Title: fabZ 3-hydroxyacyl-[acyl-carrier-protein] dehydratase FabZ, Staphylococcus aureus

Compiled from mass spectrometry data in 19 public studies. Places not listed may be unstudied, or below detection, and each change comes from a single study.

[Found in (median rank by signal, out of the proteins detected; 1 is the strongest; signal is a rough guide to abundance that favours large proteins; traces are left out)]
- cultured cells [#350 of 1400 (16 studies, middle half 280 to 450)]

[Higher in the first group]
- Staphylococcus aureus USA300 JE2 transposon mutants grown overnight in Todd Hewitt broth; Stk1 (pknB) disruption vs control sdrE disruption: 1.6x (n=4)
- Staphylococcus aureus cultures exposed to acidic DMEM; pknB deletion vs wild type: 1.5x (n=4)
- S. aureus Newman cultured in TSB; crizotinib (0.5x MIC, 2 h) vs untreated: 1.7x (n=3)
- Staphylococcus aureus USA300 JE2 strains grown in Mueller-Hinton broth; monensin-resistant mutant 3 vs susceptible parent strain: 1.4x (n=2)
- secreted proteins from Staphylococcus aureus USA300 LAC cultures grown in TSB; 6 h vs 3 h of growth: 1.6x (n=4)
- culture supernatant (secretome) of methicillin-resistant Staphylococcus aureus MRSA-1369 grown in chemically defined medium; SS1045B (0.5 uM, 18 h) vs DMSO vehicle: 1.8x (n=3)
- Staphylococcus aureus JE2 (MRSA) cultures grown on agar; growth on bovine serum vs growth on BHI: 2.5x (n=5)

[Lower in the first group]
- ciprofloxacin-resistant Staphylococcus aureus (strain NCTC 8325 background); A549 cell infection environment vs TSB medium: 1.8x (n=3)
- Staphylococcus aureus JE2 (MRSA) cultures grown on agar; growth in milk vs growth on BHI: 5.4x (n=5)
- Staphylococcus aureus JE2 (MRSA) cultures grown on agar; growth in milk vs growth on bovine serum: 13x (n=5)